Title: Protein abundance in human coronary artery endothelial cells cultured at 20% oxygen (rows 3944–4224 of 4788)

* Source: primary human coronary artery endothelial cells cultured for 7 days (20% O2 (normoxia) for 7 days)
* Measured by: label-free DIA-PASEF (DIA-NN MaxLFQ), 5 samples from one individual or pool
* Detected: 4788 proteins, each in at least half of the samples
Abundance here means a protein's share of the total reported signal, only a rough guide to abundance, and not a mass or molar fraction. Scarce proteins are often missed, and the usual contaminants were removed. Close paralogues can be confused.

rank	gene	name	abundance (ppm)
3944	SPTBN2	Spectrin beta chain, non-erythrocytic 2	16
3945	KDM3B	Lysine-specific demethylase 3B	16
3946	PRPF38A	Pre-mRNA-splicing factor 38A	16
3947	AATF	Protein AATF	16
3948	WDR4	tRNA (guanine-N(7)-)-methyltransferase non-catalytic subunit WDR4	16
3949	WIPI1	WD repeat domain phosphoinositide-interacting protein 1	16
3950	NCAPD2	Condensin complex subunit 1	16
3951	BAD	Bcl2-associated agonist of cell death	16
3952	STARD3NL	STARD3 N-terminal-like protein	16
3953	PRCC	Proline-rich protein PRCC	16
3954	ALKBH5	RNA demethylase ALKBH5	16
3955	SASH1	SAM and SH3 domain-containing protein 1	16
3956	ZWILCH	Protein zwilch homolog	16
3957	CAND2	Cullin-associated NEDD8-dissociated protein 2	16
3958	DDX20	Probable ATP-dependent RNA helicase DDX20	16
3959	AGAP3	Arf-GAP with GTPase, ANK repeat and PH domain-containing protein 3	16
3960	TRMT2A	tRNA (uracil-5-)-methyltransferase homolog A	16
3961	SMURF2	E3 ubiquitin-protein ligase SMURF2	16
3962	NISCH	Nischarin	16
3963	LAMTOR5	Ragulator complex protein LAMTOR5	16
3964	MDC1	Mediator of DNA damage checkpoint protein 1	16
3965	NCS1	Neuronal calcium sensor 1	16
3966	EIPR1	EARP and GARP complex-interacting protein 1	16
3967	ABI2	Abl interactor 2	15
3968	NRP2	Neuropilin-2	15
3969	ERMP1	Endoplasmic reticulum metallopeptidase 1	15
3970	ZFYVE1	Zinc finger FYVE domain-containing protein 1	15
3971	CHD2	Chromodomain-helicase-DNA-binding protein 2	15
3972	MYO1B	Unconventional myosin-Ib	15
3973	NFKBIE	NF-kappa-B inhibitor epsilon	15
3974	EIF4E2	Eukaryotic translation initiation factor 4E type 2	15
3975	STAG1	Cohesin subunit SA-1	15
3976	FADS2	Acyl-CoA 6-desaturase	15
3977	XAB2	Pre-mRNA-splicing factor SYF1	15
3978	ARFRP1	ADP-ribosylation factor-related protein 1	15
3979	MRPL57	Large ribosomal subunit protein mL63	15
3980	CDC27	Cell division cycle protein 27 homolog	15
3981	RANBP9	Ran-binding protein 9	15
3982	STX16	Syntaxin-16	15
3983	FUT11	GDP-fucose protein O-fucosyltransferase 4	15
3984	PRORP	Mitochondrial ribonuclease P catalytic subunit	15
3985	RPP40	Ribonuclease P protein subunit p40	15
3986	OGFOD1	Prolyl 3-hydroxylase OGFOD1	15
3987	MTMR14	Phosphatidylinositol-3,5-bisphosphate 3-phosphatase MTMR14	15
3988	AQR	RNA helicase aquarius	15
3989	MKNK1	MAP kinase-interacting serine/threonine-protein kinase 1	15
3990	ITCH	E3 ubiquitin-protein ligase Itchy homolog	15
3991	PCM1	Pericentriolar material 1 protein	15
3992	ALG12	Dol-P-Man:Man(7)GlcNAc(2)-PP-Dol alpha-1,6-mannosyltransferase	15
3993	TXN2	Thioredoxin, mitochondrial	15
3994	ARL6IP1	ADP-ribosylation factor-like protein 6-interacting protein 1	15
3995	RPP38	Ribonuclease P protein subunit p38	15
3996	UBXN7	UBX domain-containing protein 7	15
3997	TELO2	Telomere length regulation protein TEL2 homolog	15
3998	VPS39	Vam6/Vps39-like protein	15
3999	SMAD1	Mothers against decapentaplegic homolog 1	15
4000	WBP4	WW domain-binding protein 4	15
4001	Mgu	Uroporphyrinogen-III synthase	15
4002	TCEAL5/TCEAL6/TCEAL3	Transcription elongation factor A protein-like 5	15
4003	CERT1	Ceramide transfer protein	15
4004	PRKAB1	5'-AMP-activated protein kinase subunit beta-1	15
4005	PTPN14	Tyrosine-protein phosphatase non-receptor type 14	15
4006	DHRS7B	Dehydrogenase/reductase SDR family member 7B	15
4007	ETV6	Transcription factor ETV6	15
4008	CHAMP1	Chromosome alignment-maintaining phosphoprotein 1	15
4009	FXR2	RNA-binding protein FXR2	15
4010	TPBG	Trophoblast glycoprotein	15
4011	OSBPL11	Oxysterol-binding protein-related protein 11	15
4012	HACL1	2-hydroxyacyl-CoA lyase 1	15
4013	CHUK	Inhibitor of nuclear factor kappa-B kinase subunit alpha	15
4014	SLX9	Ribosome biogenesis protein SLX9 homolog	15
4015	NECAP1	Adaptin ear-binding coat-associated protein 1	15
4016	RPRD2	Regulation of nuclear pre-mRNA domain-containing protein 2	15
4017	FAM118B	Protein FAM118B	15
4018	NENF	Neudesin	15
4019	SMARCC1	SWI/SNF complex subunit SMARCC1	15
4020	POLR1B	DNA-directed RNA polymerase I subunit RPA2	15
4021	PRKCD	Protein kinase C delta type	15
4022	METTL3	N(6)-adenosine-methyltransferase catalytic subunit METTL3	15
4023	SCAF1	Splicing factor, arginine/serine-rich 19	15
4024	BTD	Biotinidase	15
4025	SHROOM4	Protein Shroom4	15
4026	ERCC6	Chimeric ERCC6-PGBD3 protein	15
4027	EHBP1L1	EH domain-binding protein 1-like protein 1	15
4028	UEVLD	Ubiquitin-conjugating enzyme E2 variant 3	15
4029	YIPF6	Protein YIPF6	15
4030	CARD16	Caspase recruitment domain-containing protein 16	15
4031	BRD3	Bromodomain-containing protein 3	15
4032	GTF3C4	General transcription factor 3C polypeptide 4	15
4033	YRDC	Threonylcarbamoyl-AMP synthase	15
4034	PPAN	Suppressor of SWI4 1 homolog	15
4035	SPRYD7	SPRY domain-containing protein 7	15
4036	TFIP11	Tuftelin-interacting protein 11	15
4037	WRNIP1	ATPase WRNIP1	15
4038	GFPT2	Glutamine--fructose-6-phosphate aminotransferase [isomerizing] 2	15
4039	CYP20A1	Cytochrome P450 20A1	15
4040	AGPAT3	1-acyl-sn-glycerol-3-phosphate acyltransferase gamma	15
4041	RINT1	RAD50-interacting protein 1	15
4042	CARD8	Caspase recruitment domain-containing protein 8	15
4043	CRIM1	Cysteine-rich motor neuron 1 protein	15
4044	FCHO2	F-BAR domain only protein 2	15
4045	LDLRAP1	Low density lipoprotein receptor adapter protein 1	15
4046	TRIM32	E3 ubiquitin-protein ligase TRIM32	15
4047	AKAP9	A-kinase anchor protein 9	15
4048	UBE4B	Ubiquitin conjugation factor E4 B	15
4049	IGF2BP1	Insulin-like growth factor 2 mRNA-binding protein 1	15
4050	MMTAG2	Multiple myeloma tumor-associated protein 2	15
4051	ARL6IP4	ADP-ribosylation factor-like protein 6-interacting protein 4	14
4052	ATG5	Autophagy protein 5	14
4053	LLGL1	Lethal(2) giant larvae protein homolog 1	14
4054	PPP1R10	Serine/threonine-protein phosphatase 1 regulatory subunit 10	14
4055	UBE2Q1	Ubiquitin-conjugating enzyme E2 Q1	14
4056	COMMD1	COMM domain-containing protein 1	14
4057	RNF20	E3 ubiquitin-protein ligase BRE1A	14
4058	PARP14	Protein mono-ADP-ribosyltransferase PARP14	14
4059	MAPKAP1	Target of rapamycin complex 2 subunit MAPKAP1	14
4060	MAN2C1	Alpha-mannosidase 2C1	14
4061	RRP7A	Ribosomal RNA-processing protein 7 homolog A	14
4062	SARS2	Serine--tRNA ligase, mitochondrial	14
4063	PNKP	Bifunctional polynucleotide phosphatase/kinase	14
4064	ACOT1	Acyl-coenzyme A thioesterase 1	14
4065	COX7A2L	Cytochrome c oxidase subunit 7A2-like, mitochondrial	14
4066	ICAM1	Intercellular adhesion molecule 1	14
4067	TECPR1	Tectonin beta-propeller repeat-containing protein 1	14
4068	GTF2F2	General transcription factor IIF subunit 2	14
4069	ZCCHC3	Zinc finger CCHC domain-containing protein 3	14
4070	PTPMT1	Phosphatidylglycerophosphatase and protein-tyrosine phosphatase 1	14
4071	PARN	Poly(A)-specific ribonuclease PARN	14
4072	RABGAP1L	Rab GTPase-activating protein 1-like	14
4073	CNOT11	CCR4-NOT transcription complex subunit 11	14
4074	TTC9C	Tetratricopeptide repeat protein 9C	14
4075	MT-ND2	NADH-ubiquinone oxidoreductase chain 2	14
4076	WDR13	WD repeat-containing protein 13	14
4077	NAXD	ATP-dependent (S)-NAD(P)H-hydrate dehydratase	14
4078	SELENOM	Selenoprotein M	14
4079	PPCDC	Phosphopantothenoylcysteine decarboxylase	14
4080	PHKB	Phosphorylase b kinase regulatory subunit beta	14
4081	ANAPC16	Anaphase-promoting complex subunit 16	14
4082	LTN1	E3 ubiquitin-protein ligase listerin	14
4083	SCAMP1	Secretory carrier-associated membrane protein 1	14
4084	ARMC9	LisH domain-containing protein ARMC9	14
4085	MBD3	Methyl-CpG-binding domain protein 3	14
4086	HPF1	Histone PARylation factor 1	14
4087	OSBPL10	Oxysterol-binding protein-related protein 10	14
4088	CELF2	CUGBP Elav-like family member 2	14
4089	GTF3C3	General transcription factor 3C polypeptide 3	14
4090	EDEM3	ER degradation-enhancing alpha-mannosidase-like protein 3	14
4091	SELENOS	Selenoprotein S	14
4092	IPO11	Importin-11	14
4093	MED16	Mediator of RNA polymerase II transcription subunit 16	14
4094	MT-ND4	NADH-ubiquinone oxidoreductase chain 4	14
4095	SMARCD2	SWI/SNF-related matrix-associated actin-dependent regulator of chromatin subfamily D member 2	14
4096	KANK1	KN motif and ankyrin repeat domain-containing protein 1	14
4097	UPF3B	Regulator of nonsense transcripts 3B	14
4098	USP25	Ubiquitin carboxyl-terminal hydrolase 25	14
4099	SUPV3L1	ATP-dependent RNA helicase SUPV3L1, mitochondrial	14
4100	EXOG	Nuclease EXOG, mitochondrial	14
4101	TRABD	TraB domain-containing protein	14
4102	TACC2	Transforming acidic coiled-coil-containing protein 2	14
4103	RAPGEF2	Rap guanine nucleotide exchange factor 2	14
4104	NUBP1	Cytosolic Fe-S cluster assembly factor NUBP1	14
4105	SLC25A29	Mitochondrial basic amino acids transporter	14
4106	TSPAN14	Tetraspanin-14	14
4107	PLEKHA1	Pleckstrin homology domain-containing family A member 1	14
4108	HEXIM1	Protein HEXIM1	14
4109	HSBP1	Heat shock factor-binding protein 1	14
4110	TTC28	Tetratricopeptide repeat protein 28	14
4111	NELFCD	Negative elongation factor C/D	14
4112	KLC4	Kinesin light chain 4	14
4113	YIPF4	Protein YIPF4	14
4114	SPAST	Spastin	14
4115	SNF8	Vacuolar-sorting protein SNF8	14
4116	ACBD6	Acyl-CoA-binding domain-containing protein 6	14
4117	RBM15B	Putative RNA-binding protein 15B	14
4118	STARD13	StAR-related lipid transfer protein 13	14
4119	ZFYVE16	Zinc finger FYVE domain-containing protein 16	14
4120	POM121C	Nuclear envelope pore membrane protein POM 121C	14
4121	NCAPH	Condensin complex subunit 2	14
4122	PEX3	Peroxisomal biogenesis factor 3	14
4123	PPP4R3B/PPP4R3A	Serine/threonine-protein phosphatase 4 regulatory subunit 3B	14
4124	FYN	Tyrosine-protein kinase Fyn	14
4125	SHARPIN	Sharpin	14
4126	PCDHGB5	Protocadherin gamma-B5	14
4127	MSTO1	Protein misato homolog 1	14
4128	RIOK3	Serine/threonine-protein kinase RIO3	14
4129	FARS2	Phenylalanine--tRNA ligase, mitochondrial	14
4130	CDC23	Cell division cycle protein 23 homolog	14
4131	RGS10	Regulator of G-protein signaling 10	14
4132	CCDC90B	Coiled-coil domain-containing protein 90B, mitochondrial	14
4133	EPB41L5	Band 4.1-like protein 5	14
4134	C8orf33	UPF0488 protein C8orf33	14
4135	RWDD1	RWD domain-containing protein 1	14
4136	PRRC2B	Protein PRRC2B	14
4137	INTS4	Integrator complex subunit 4	14
4138	TRIM56	E3 ubiquitin-protein ligase TRIM56	13
4139	NEXN	Nexilin	13
4140	TMEM209	Transmembrane protein 209	13
4141	ABCB7	Iron-sulfur clusters transporter ABCB7, mitochondrial	13
4142	UQCC2	Ubiquinol-cytochrome c reductase complex assembly factor 2	13
4143	HID1	Protein HID1	13
4144	TCP11L1	T-complex protein 11-like protein 1	13
4145	B3GLCT	Beta-1,3-glucosyltransferase	13
4146	WDR47	WD repeat-containing protein 47	13
4147	MBLAC2	Acyl-coenzyme A thioesterase MBLAC2	13
4148	SCFD2	Sec1 family domain-containing protein 2	13
4149	SH3KBP1	SH3 domain-containing kinase-binding protein 1	13
4150	ATL2	Atlastin-2	13
4151	ATG9A	Autophagy-related protein 9A	13
4152	APBB2	Amyloid beta precursor protein binding family B member 2	13
4153	VRK2	Serine/threonine-protein kinase VRK2	13
4154	SIN3A	Paired amphipathic helix protein Sin3a	13
4155	WNK1	Serine/threonine-protein kinase WNK1	13
4156	EXOSC1	Exosome complex component CSL4	13
4157	RASA3	Ras GTPase-activating protein 3	13
4158	MANSC1	MANSC domain-containing protein 1	13
4159	RALGAPB	Ral GTPase-activating protein subunit beta	13
4160	CUX1	Homeobox protein cut-like 1	13
4161	POLR1F	DNA-directed RNA polymerase I subunit RPA43	13
4162	CCZ1B/CCZ1	Vacuolar fusion protein CCZ1 homolog B	13
4163	FOXO1	Forkhead box protein O1	13
4164	MSMO1	Methylsterol monooxygenase 1	13
4165	MDP1	Magnesium-dependent phosphatase 1	13
4166	ARHGEF15	Rho guanine nucleotide exchange factor 15	13
4167	NUB1	NEDD8 ultimate buster 1	13
4168	RNF31	E3 ubiquitin-protein ligase RNF31	13
4169	POLR3A	DNA-directed RNA polymerase III subunit RPC1	13
4170	ACOT8	Acyl-coenzyme A thioesterase 8	13
4171	SREK1	Splicing regulatory glutamine/lysine-rich protein 1	13
4172	DICER1	Endoribonuclease Dicer	13
4173	TSR2	Pre-rRNA-processing protein TSR2 homolog	13
4174	DLG1	Disks large homolog 1	13
4175	PPP2R5A	Serine/threonine-protein phosphatase 2A 56 kDa regulatory subunit alpha isoform	13
4176	RIOX1	Ribosomal oxygenase 1	13
4177	B3GALT6	Beta-1,3-galactosyltransferase 6	13
4178	PLCD1	1-phosphatidylinositol 4,5-bisphosphate phosphodiesterase delta-1	13
4179	PRKD1	Serine/threonine-protein kinase D1	13
4180	PIP5K1C	Phosphatidylinositol 4-phosphate 5-kinase type-1 gamma	13
4181	EPHB2	Ephrin type-B receptor 2	13
4182	BRAP	BRCA1-associated protein	13
4183	MROH1	Maestro heat-like repeat-containing protein family member 1	13
4184	TTC4	Tetratricopeptide repeat protein 4	13
4185	HDAC6	Protein deacetylase HDAC6	13
4186	INTS1	Integrator complex subunit 1	13
4187	FN3KRP	Ketosamine-3-kinase	13
4188	RCC1L	RCC1-like G exchanging factor-like protein	13
4189	DHFR	Dihydrofolate reductase	13
4190	CSNK1G2/CSNK1G1/CSNK1G3	Casein kinase I isoform gamma-2	13
4191	FUCA1	Tissue alpha-L-fucosidase	13
4192	GPSM1	G-protein-signaling modulator 1	13
4193	SMYD5	Protein-lysine N-trimethyltransferase SMYD5	13
4194	PIP4K2C	Phosphatidylinositol 5-phosphate 4-kinase type-2 gamma	13
4195	RPRD1A	Regulation of nuclear pre-mRNA domain-containing protein 1A	13
4196	TRUB1	Pseudouridylate synthase TRUB1	13
4197	TMPPE	Transmembrane protein with metallophosphoesterase domain	13
4198	WWC3	Protein WWC3	13
4199	MAP3K7	Mitogen-activated protein kinase kinase kinase 7	13
4200	CD109	CD109 antigen	13
4201	NAA30	N-alpha-acetyltransferase 30	13
4202	C17orf75	Protein Njmu-R1	13
4203	IREB2	Iron-responsive element-binding protein 2	13
4204	MAN1A2	Mannosyl-oligosaccharide 1,2-alpha-mannosidase IB	13
4205	KNTC1	Kinetochore-associated protein 1	13
4206	RIT1	GTP-binding protein Rit1	13
4207	VPS52	Vacuolar protein sorting-associated protein 52 homolog	13
4208	ABCA8	ABC-type organic anion transporter ABCA8	13
4209	TSSC4	U5 small nuclear ribonucleoprotein TSSC4	12
4210	FN3K	Fructosamine-3-kinase	12
4211	SCRN3	Secernin-3	12
4212	ARMC6	Armadillo repeat-containing protein 6	12
4213	TFPI2	Tissue factor pathway inhibitor 2	12
4214	GNE	Bifunctional UDP-N-acetylglucosamine 2-epimerase/N-acetylmannosamine kinase	12
4215	INPP5K	Inositol polyphosphate 5-phosphatase K	12
4216	CASP10	Caspase-10	12
4217	SH2D3C	SH2 domain-containing protein 3C	12
4218	UFSP2	Ufm1-specific protease 2	12
4219	TMEM41A	Transmembrane protein 41A	12
4220	MT-ND5	NADH-ubiquinone oxidoreductase chain 5	12
4221	MFGE8	Lactadherin	12
4222	NADK2	NAD kinase 2, mitochondrial	12
4223	KLHL5	Kelch-like protein 5	12
4224	GIMAP7	GTPase IMAP family member 7	12